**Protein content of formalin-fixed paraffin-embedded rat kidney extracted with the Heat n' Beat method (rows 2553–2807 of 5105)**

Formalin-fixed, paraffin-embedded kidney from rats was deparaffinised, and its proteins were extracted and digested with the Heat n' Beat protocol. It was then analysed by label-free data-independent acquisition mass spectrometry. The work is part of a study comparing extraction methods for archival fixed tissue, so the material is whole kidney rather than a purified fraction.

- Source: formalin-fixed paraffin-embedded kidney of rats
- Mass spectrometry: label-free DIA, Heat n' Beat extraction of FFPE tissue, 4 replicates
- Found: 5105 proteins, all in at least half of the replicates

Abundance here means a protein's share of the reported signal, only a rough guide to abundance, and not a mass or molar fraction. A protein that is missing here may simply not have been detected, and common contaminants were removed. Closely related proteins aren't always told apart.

rank	gene	name	share (ppm)	detected in
2553	Tsc22d1		26	4/4
2554	Mt-nd5	NADH-ubiquinone oxidoreductase chain 5	26	4/4
2555	Rpia	Ribose-5-phosphate isomerase	26	4/4
2556	Ptpn11	Tyrosine-protein phosphatase non-receptor type 11	26	4/4
2557	Ocln	Occludin	26	4/4
2558	Alg5	Dolichyl-phosphate beta-glucosyltransferase	26	4/4
2559	Lpcat3	Lysophospholipid acyltransferase 5	26	4/4
2560	Usp15	Ubiquitin carboxyl-terminal hydrolase 15	26	4/4
2561	Srsf11	Serine and arginine rich splicing factor 11	26	4/4
2562	Map2k1	Dual specificity mitogen-activated protein kinase kinase 1	26	4/4
2563	Sec63		26	4/4
2564	Jpt2l1	Jupiter microtubule associated homolog 2 like 1	26	4/4
2565	Acp6	Acid phosphatase 6, lysophosphatidic	26	4/4
2566	Dhcr7	7-dehydrocholesterol reductase	26	4/4
2567	Mtres1	Mitochondrial transcription rescue factor 1	26	4/4
2568	Nat2	arylamine N-acetyltransferase	26	4/4
2569	Rraga	Ras-related GTP-binding protein A	26	4/4
2570	Mrpl34	Large ribosomal subunit protein bL34m	25	4/4
2571	Mrpl41	Large ribosomal subunit protein mL41	25	4/4
2572	Zfyve16	Zinc finger FYVE domain-containing protein 16	25	4/4
2573	Dap3	Small ribosomal subunit protein mS29	25	4/4
2574	Cul3	Cullin-3	25	4/4
2575	Mpc2	Mitochondrial pyruvate carrier 2	25	4/4
2576	Rpl22l1		25	4/4
2577	Map1s	Microtubule-associated protein 1S	25	4/4
2578	Ppp2r5a	Serine/threonine-protein phosphatase 2A 56 kDa regulatory subunit	25	4/4
2579	Drg2	Developmentally-regulated GTP-binding protein 2	25	4/4
2580	Stom		25	4/4
2581	Sars2	Serine--tRNA ligase, mitochondrial	25	4/4
2582	Lcmt1	[phosphatase 2A protein]-leucine-carboxy methyltransferase	25	4/4
2583	Tuba8	Tubulin alpha-8 chain	25	4/4
2584	Parp1	Poly [ADP-ribose] polymerase 1	25	4/4
2585	Tax1bp3	Tax1-binding protein 3	25	4/4
2586	Thbs1	Thrombospondin-1	25	4/4
2587	Rab37	small monomeric GTPase	25	4/4
2588	Linc00176	Pre-mRNA-processing factor 6	25	4/4
2589	Ubqln2	Ubiquilin 2	25	4/4
2590	Rabggta	Geranylgeranyl transferase type-2 subunit alpha	25	4/4
2591	Steap4	Metalloreductase STEAP4	25	4/4
2592	Ptbp3	Polypyrimidine tract-binding protein 3	25	4/4
2593	Pecam1	Platelet endothelial cell adhesion molecule	25	4/4
2594	Ppp6r3	Protein phosphatase 6, regulatory subunit 3	25	4/4
2595	Golga5	Golgin subfamily A member 5	25	4/4
2596	Dnajb2	DnaJ heat shock protein family (Hsp40) member B2	25	4/4
2597	Trim3	RING-type E3 ubiquitin transferase	25	4/4
2598	Abhd16a	Phosphatidylserine lipase ABHD16A	25	4/4
2599	Scrn3	Secernin 3	25	4/4
2600	Slco1a1	Solute carrier organic anion transporter family member 1A1	25	4/4
2601	Ankfy1	Ankyrin repeat and FYVE domain containing 1	25	4/4
2602	Parp3	Poly [ADP-ribose] polymerase	25	4/4
2603	Polr2c	DNA-directed RNA polymerase II subunit RPB3	25	4/4
2604	Slc30a9	Proton-coupled zinc antiporter SLC30A9, mitochondrial	25	4/4
2605	Bcl2l13	Bcl2-like 13	25	4/4
2606	Lgals5	Galectin-5	25	4/4
2607	Cbx1	Chromobox 1	25	4/4
2608	Kng2	Kininogen 2	25	4/4
2609	Slc38a3	Sodium-coupled neutral amino acid transporter 3	25	4/4
2610	Fhl3	Four and a half LIM domains protein 3	25	4/4
2611	Agpat1	1-acyl-sn-glycerol-3-phosphate acyltransferase	25	4/4
2612	Acox3	Acyl-coenzyme A oxidase	25	4/4
2613	Dhrs7b	Dehydrogenase/reductase SDR family member 7B	25	4/4
2614	Wdr81	WD repeat-containing protein 81	25	4/4
2615	Elp1	Elongator complex protein 1	25	4/4
2616	Rabep2	Rab GTPase-binding effector protein 2	25	4/4
2617	Ptk7	Inactive tyrosine-protein kinase 7	25	4/4
2618	Larp4b	La ribonucleoprotein 4B	25	4/4
2619	Cyp2b1	Cytochrome P450 2B1	25	3/4
2620	Stub1	E3 ubiquitin-protein ligase CHIP	25	4/4
2621	Wdfy1	WD repeat and FYVE domain-containing protein 1	25	4/4
2622	Elp2	Elongator complex protein 2	25	4/4
2623	Pals1	Protein PALS1	24	4/4
2624	Samhd1	Deoxynucleoside triphosphate triphosphohydrolase SAMHD1	24	4/4
2625	Col4a1	Collagen type IV alpha 1 chain	24	4/4
2626	Sh3rf2	E3 ubiquitin-protein ligase SH3RF2	24	2/4
2627	Sf1	Splicing factor 1	24	4/4
2628	Sec24b	SEC24 homolog B, COPII coat complex component	24	4/4
2629	Farp1	FERM, ARHGEF and pleckstrin domain-containing protein 1	24	4/4
2630	Txndc5	protein disulfide-isomerase	24	4/4
2631	Tcn2	Transcobalamin-2	24	4/4
2632	Wasl	Actin nucleation-promoting factor WASL	24	4/4
2633	Akap3	A-kinase anchoring protein 3	24	3/4
2634	Mfsd4b1	Major facilitator superfamily domain containing 4B2 like 1	24	4/4
2635	Casp6	Caspase-6	24	4/4
2636	Spp2	Secreted phosphoprotein 24	24	4/4
2637	A1cf	APOBEC1 complementation factor	24	4/4
2638	Sigirr	Single Ig IL-1-related receptor	24	4/4
2639	Rmdn1	Regulator of microtubule dynamics protein 1	24	4/4
2640	Gosr2	Golgi SNAP receptor complex member 2	24	4/4
2641	Drap1	Dr1-associated corepressor	24	4/4
2642	Ppih		24	4/4
2643	Rnf114	E3 ubiquitin-protein ligase RNF114	24	4/4
2644	LOC120102889	Lipocalin/cytosolic fatty-acid binding domain-containing protein	24	4/4
2645	Man2a1	Alpha-mannosidase 2	24	4/4
2646	Usp47	Ubiquitin carboxyl-terminal hydrolase 47	24	4/4
2647	Epm2aip1	EPM2A interacting protein 1	24	4/4
2648	Smarca5	SWI/SNF related, matrix associated, actin dependent regulator of chromatin, subfamily a, member 5	24	4/4
2649	Rwdd4	RWD domain-containing protein 4	24	4/4
2650	Klc2	Kinesin light chain	24	4/4
2651	Cdc5l	Cell division cycle 5-like protein	24	4/4
2652	Rbx1	cullin-RING-type E3 NEDD8 transferase	24	4/4
2653	Cmpk2	UMP-CMP kinase 2, mitochondrial	24	4/4
2654	Ggh	Gamma-glutamyl hydrolase	24	4/4
2655	Abcb7	Iron-sulfur clusters transporter ABCB7, mitochondrial	24	4/4
2656	Pcyox1l		24	4/4
2657	Oxsr1	Serine/threonine-protein kinase OSR1	24	4/4
2658	Hspbp1	Hsp70-binding protein 1	24	4/4
2659	Smc1a	Structural maintenance of chromosomes protein 1A	24	4/4
2660	Memo1	Protein MEMO1	24	4/4
2661	Tex2	Testis expressed 2	24	4/4
2662	Rsl1d1		24	4/4
2663	Stat3	Signal transducer and activator of transcription 3	24	4/4
2664	Eef1e1		24	4/4
2665	Dhrs11	Dehydrogenase/reductase SDR family member 11	24	4/4
2666	Lsm2	LSM2 homolog, U6 small nuclear RNA and mRNA degradation associated	24	4/4
2667	Hdhd2	Haloacid dehalogenase-like hydrolase domain-containing protein 2	24	4/4
2668	Septin4	Sept4 protein	24	4/4
2669	Llgl2	LLGL scribble cell polarity complex component 2	24	4/4
2670	Ppm1g	Protein phosphatase 1G	24	4/4
2671	Nrdc	Nardilysin	24	4/4
2672	Sec16a	Protein transport protein sec16	24	4/4
2673	Necap1	Adaptin ear-binding coat-associated protein 1	24	4/4
2674	Parp12	Protein mono-ADP-ribosyltransferase PARP12	24	4/4
2675	Camk2g	Calcium/calmodulin-dependent protein kinase type II subunit gamma	24	4/4
2676	Tmx4	Thioredoxin-related transmembrane protein 4	24	4/4
2677	Slc16a1	Monocarboxylate transporter 1	24	4/4
2678	Hmgb3	High mobility group box 3 like 1	24	4/4
2679	Dad1	Dolichyl-diphosphooligosaccharide--protein glycosyltransferase subunit DAD1	24	4/4
2680	ENSRNOG00000067079	Ig-like domain-containing protein	24	4/4
2681	Dhodh	Dihydroorotate dehydrogenase (quinone), mitochondrial	24	4/4
2682	Dbn1	Drebrin	24	4/4
2683	Ubxn4	UBX domain-containing protein 4	24	4/4
2684	Top2b	DNA topoisomerase 2	24	4/4
2685	Ogt		24	4/4
2686	Micos13	MICOS complex subunit MIC13	24	4/4
2687	Hspd1l1	60 kDa heat shock protein, mitochondrial	24	2/4
2688	Prps1	Ribose-phosphate pyrophosphokinase 1	24	4/4
2689	Ctdp1	RNA polymerase II subunit A C-terminal domain phosphatase	23	4/4
2690	Cfb	Complement factor B	23	4/4
2691	Aspscr1	ASPSCR1 tether for SLC2A4, UBX domain containing	23	4/4
2692	Mrps7	Small ribosomal subunit protein uS7m	23	4/4
2693	P20762	Ig gamma-2C chain C region	23	4/4
2694	Ppp1r12a	Protein phosphatase 1 regulatory subunit	23	4/4
2695	Tbcc	Tubulin folding cofactor C	23	4/4
2696	Tbl2	Transducin beta-like protein 2	23	4/4
2697	Myo1e	Unconventional myosin-Ie	23	4/4
2698	Egf	Pro-epidermal growth factor	23	4/4
2699	Engase		23	4/4
2700	Bag2	BAG family molecular chaperone regulator 2	23	4/4
2701	Ppie	Peptidyl-prolyl cis-trans isomerase E	23	4/4
2702	AABR07056556.1		23	3/4
2703	Gbp7	Guanylate binding protein 7	23	4/4
2704	Tbc1d17		23	4/4
2705	Gigyf2	GRB10 interacting GYF protein 2	23	4/4
2706	Ecpas	Proteasome adapter and scaffold protein ECM29	23	4/4
2707	Timm17b	Translocase of inner mitochondrial membrane 17b	23	4/4
2708	Mrpl49	Large ribosomal subunit protein mL49	23	4/4
2709	Tpd52	Tumor protein D52	23	4/4
2710	Vps36	Vacuolar protein-sorting-associated protein 36	23	4/4
2711	Hectd3	E3 ubiquitin-protein ligase HECTD3	23	4/4
2712	Tfrc	Transferrin receptor protein 1	23	4/4
2713	Vcpip1	Deubiquitinating protein VCPIP1	23	4/4
2714	Gsdme	Gasdermin E	23	4/4
2715	ENSRNOG00000069456	Nicotinamide riboside kinase 1	23	4/4
2716	Gas2	Growth arrest-specific protein 2	23	4/4
2717	Ipo9	Importin 9	23	4/4
2718	Gabarapl2	Gamma-aminobutyric acid receptor-associated protein-like 2	23	4/4
2719	Sun2	Sad1 and UNC84 domain containing 2	23	4/4
2720	Dpyd	Dihydropyrimidine dehydrogenase [NADP(+)]	23	4/4
2721	Coa4		23	4/4
2722	Mybpc2	Myosin binding protein C2	23	2/4
2723	Atp4a	Sodium/potassium-transporting ATPase subunit alpha	23	4/4
2724	Fyco1	FYVE and coiled-coil domain-containing protein 1	23	4/4
2725	Taco1	Translational activator of cytochrome c oxidase 1	23	4/4
2726	As3mt	Arsenite methyltransferase	23	4/4
2727	Ceacam1	Cell adhesion molecule CEACAM1	23	4/4
2728	Nt5c3b	7-methylguanosine phosphate-specific 5'-nucleotidase	23	4/4
2729	Galc	Galactocerebrosidase	23	4/4
2730	Maip1	m-AAA protease-interacting protein 1, mitochondrial	23	4/4
2731	Nmnat3		23	4/4
2732	Polr2a	DNA-directed RNA polymerase subunit	23	4/4
2733	Gbp2	Guanylate-binding protein 2	23	4/4
2734	Mtmr2		23	4/4
2735	Casr	Extracellular calcium-sensing receptor	23	4/4
2736	Apip	Methylthioribulose-1-phosphate dehydratase	23	4/4
2737	Trappc4	Trafficking protein particle complex subunit	23	4/4
2738	Pcnp	PEST proteolytic signal-containing nuclear protein	23	4/4
2739	Dhrs1	Dehydrogenase/reductase 1	23	4/4
2740	Pgghg	Protein-glucosylgalactosylhydroxylysine glucosidase	23	4/4
2741	Tpr	Nucleoprotein TPR	23	4/4
2742	Gatc	Glutamyl-tRNA(Gln) amidotransferase subunit C, mitochondrial	23	4/4
2743	Ap1s1		23	4/4
2744	Lrrc1	Leucine-rich repeat-containing protein 1	23	4/4
2745	Sipa1	Signal-induced proliferation-associated protein 1	23	4/4
2746	Eif4g3	Eukaryotic translation initiation factor 4 gamma, 3	23	4/4
2747	Retreg3	Fam134c protein	23	4/4
2748	Rabggtb	Geranylgeranyl transferase type-2 subunit beta	23	4/4
2749	Pip4k2c	Phosphatidylinositol 5-phosphate 4-kinase type-2 gamma	23	4/4
2750	Itgav	Integrin subunit alpha V	23	4/4
2751	Ddx21	Nucleolar RNA helicase 2	23	4/4
2752	Galns	N-acetylgalactosamine-6-sulfatase	23	4/4
2753	Wdr82		23	4/4
2754	Rasip1	Ras-interacting protein 1	23	4/4
2755	Tns3	Tensin 3	23	4/4
2756	Sult1c2al1	Sulfotransferase	22	4/4
2757	Rab31	Ras-related protein Rab-31	22	4/4
2758	Ltbp4	Latent-transforming growth factor beta-binding protein 4	22	4/4
2759	Sae1	SUMO-activating enzyme subunit 1	22	4/4
2760	Nectin2	Nectin cell adhesion molecule 2	22	4/4
2761	Lclat1		22	4/4
2762	Gstm6l		22	4/4
2763	Hcfc1	Host cell factor 1	22	4/4
2764	Nup98	Nuclear pore complex protein Nup98-Nup96	22	4/4
2765	Cul2	Cullin 2	22	4/4
2766	Vps11	Vacuolar protein sorting-associated protein 11 homolog	22	4/4
2767	Arf5	ADP-ribosylation factor 5	22	4/4
2768	Ptp4a2	Protein tyrosine phosphatase type IVA 2	22	4/4
2769	Cc2d1b	Coiled-coil and C2 domain-containing protein 1B	22	4/4
2770	Syap1	Synapse-associated protein 1	22	4/4
2771	Tmem160		22	4/4
2772	Mcm2	DNA replication licensing factor MCM2	22	4/4
2773	Pir	Pirin	22	4/4
2774	Dtna	Dystrobrevin	22	4/4
2775	Arhgef6	Rho guanine nucleotide exchange factor 6	22	4/4
2776	Ndel1	Nuclear distribution protein nudE-like 1	22	4/4
2777	Tubb2b	Tubulin beta-2B chain	22	4/4
2778	Bpgm	Phosphoglycerate mutase	22	4/4
2779	Ecm1	Extracellular matrix protein 1	22	4/4
2780	Gda		22	4/4
2781	Mrpl54	Large ribosomal subunit protein mL54	22	4/4
2782	Acsm5	Acyl-coenzyme A synthetase ACSM5, mitochondrial	22	4/4
2783	Sgsh	N-sulfoglucosamine sulfohydrolase	22	4/4
2784	Ilvbl	2-hydroxyacyl-CoA lyase 2	22	4/4
2785	Tmx3	protein disulfide-isomerase	22	4/4
2786	Card19	Caspase recruitment domain-containing protein 19	22	4/4
2787	Rdh14	Retinol dehydrogenase 14	22	4/4
2788	Dnaja4	DnaJ (Hsp40) homolog, subfamily A, member 4	22	4/4
2789	C19h1orf198	Similar to human chromosome 1 open reading frame 198	22	4/4
2790	Slc12a9	Solute carrier family 12 member 9	22	4/4
2791	Fcgrt	IgG receptor FcRn large subunit p51	22	4/4
2792	Slc5a1	Sodium/glucose cotransporter 1	22	4/4
2793	Luc7l3	Luc7-like protein	22	4/4
2794	Gimap4	GIMAP4	22	4/4
2795	Vps45	Vacuolar protein sorting-associated protein 45	22	4/4
2796	Plekha6	Pleckstrin homology domain containing A6	22	4/4
2797	Gak	Cyclin-G-associated kinase	22	4/4
2798	Plgrkt	Plasminogen receptor (KT)	22	4/4
2799	Hip1	Huntingtin-interacting protein 1	22	4/4
2800	RT1-CE5		22	4/4
2801	Ank1	Ankyrin 1	22	4/4
2802	Uqcc2	Ubiquinol-cytochrome-c reductase complex assembly factor 2	22	4/4
2803	Yap1	Yes1 associated transcriptional regulator	22	4/4
2804	Hebp1	Heme-binding protein 1	22	4/4
2805	Pard6b	Par-6 family cell polarity regulator beta	22	4/4
2806	Stx18	Syntaxin-18	22	4/4
2807	Mmrn2	Multimerin 2	22	4/4